Proline-rich nuclear receptor coactivator 1 (PNRC1), Homo sapiens

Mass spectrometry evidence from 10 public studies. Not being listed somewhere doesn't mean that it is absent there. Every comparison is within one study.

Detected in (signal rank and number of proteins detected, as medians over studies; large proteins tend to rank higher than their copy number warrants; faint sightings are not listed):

- vertebra bone marrow; rank 220 of 5400 (1 study)
- pelvis bone marrow; rank 250 of 5500 (1 study)
- skull bone marrow; rank 300 of 4300 (1 study)
- vertebra; rank 780 of 5700 (1 study)
- pelvis; rank 880 of 5400 (1 study)
- skull; rank 1400 of 5100 (1 study)
- prostate cancer cells; rank 2300 of 9600 (1 study)
- MD55A3 cells; rank 4800 of 7700 (1 study)
- OPM-2 cells; rank 5400 of 8100 (1 study)

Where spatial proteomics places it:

- cytosol (UniProt gives nucleus); NCI-H1568 cells
- nucleus; NCI-H2009 cells

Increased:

- 14 days of differentiation (PBS) vs undifferentiated, in human neural stem cells differentiated in culture for 14 days vs human neural stem cells in culture: 3.2× (n=3)
- MG132 vs DMSO in complete medium, in human HEK293T cells: quantified only in MG132 complete (n=4)
- MG132 vs DMSO in cysteine-free medium, in human HEK293T cells: quantified only in MG132 cys-free (n=4)
- 8 uM Bortezomib (4 h) vs untreated, proliferative cells, in human IMR90 lung fibroblasts: quantified only in Prolif. + Bortezomib (n=4)
- 8 uM Bortezomib (4 h) vs untreated, senescent cells, in human IMR90 lung fibroblasts: quantified only in Senescent + Bortezomib (n=4)
- WEHI-092 (10 µM, 24 h) vs DMSO, in human MiaPaCa-2 pancreatic cancer cells: 2× (n=5)

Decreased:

- IFN-γ (24 h) vs no IFN-γ, both with negative control siRNA, in human NCI-H1944 lung adenocarcinoma cells: 1.6× (n=3)

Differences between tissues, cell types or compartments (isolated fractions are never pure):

- skull vs vertebra, in Homo sapiens: 2.1× lower (n=15)

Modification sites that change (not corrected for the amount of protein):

- S123 phosphorylation (Q12796): 10% serum (10 min) vs untreated, in human ML-1 cells: 15× lower (n=4)
- S291 phosphorylation (Q12796): 10% serum (10 min) vs untreated, in human DLD-1 cells: 4.9× higher (n=4)
- T175 phosphorylation (Q12796): 10% serum (10 min) vs untreated, in human BT-474 cells: 2.3× higher (n=4)